# cyn-10 Peptidyl-prolyl cis-trans isomerase 10 in Caenorhabditis elegans

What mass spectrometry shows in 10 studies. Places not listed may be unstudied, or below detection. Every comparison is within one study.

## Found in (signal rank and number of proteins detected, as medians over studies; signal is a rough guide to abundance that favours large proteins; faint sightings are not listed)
whole organism — rank 2400 of 4300 (4 studies, 1400 to 2700)
whole animal — rank 3200 of 5200 (2 studies, 2400 to 3900)
whole body — rank 3200 of 5100 (3 studies, 1400 to 3700)

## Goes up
day 6 vs day 0, wild type [insoluble protein aggregates from Caenorhabditis elegans]: 4x (n=3)
day 5 vs day 1 of adulthood, wild type [whole adult C. elegans worms]: 1.6x (n=4)
tif-1A RNAi vs control RNAi at adult day 12 [whole adult Caenorhabditis elegans worms fed E. coli HT115]: 1.9x (n=5)

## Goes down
adult day 12 vs adult day 2, both control RNAi [whole adult Caenorhabditis elegans worms fed E. coli HT115]: 4.1x (n=5)

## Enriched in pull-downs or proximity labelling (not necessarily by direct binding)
GCN-1 pull-down vs N2 control [GFP-Trap pull-downs from Caenorhabditis elegans]: quantified only in GCN-1 IP (n=3)